**Escherichia coli ydeJ (Protein YdeJ)**

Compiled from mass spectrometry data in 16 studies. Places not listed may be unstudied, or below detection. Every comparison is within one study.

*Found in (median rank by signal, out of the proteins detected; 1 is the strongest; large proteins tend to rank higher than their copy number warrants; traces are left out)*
  cultured cells	no. 1300 of 2200 (9 studies, middle half 1000 to 1400)
  cultured cells (Escherichia coli with Escherichia phage hildybeyeler)	no. 1400 of 2400 (1 study)
  biofilm	no. 1500 of 2400 (1 study)

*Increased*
  Resc4 expression vs natural metC expression — soluble fraction of E. coli delta metC cells grown in minimal medium to stationary phase — quantified only in Resc4 soluble (n=3)

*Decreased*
  90 min outgrowth vs stationary phase (0 min) — Escherichia coli K-12 cells growing in LB — 5.3× (n=2)
  hfq deletion vs wild type — Escherichia coli K-12 MG1655 cells grown in Gutnick minimal medium and nitrogen-starved for 24 h — 3.5× (n=3)
  lon E240K suppressor vs rnpA49 parent, both at 30 C — Escherichia coli K-12 MG1655 cultures — 1.4× (n=2)
  glucose plus casamino acids vs glucose only, strain LY177 — Escherichia coli cells grown in M9 minimal medium — quantified only in LY177 glucose (n=3)
  0.05 mM IPTG vs no IPTG, phaB plasmid — engineered E. coli strain MX203 cultures — 4.2× (n=3)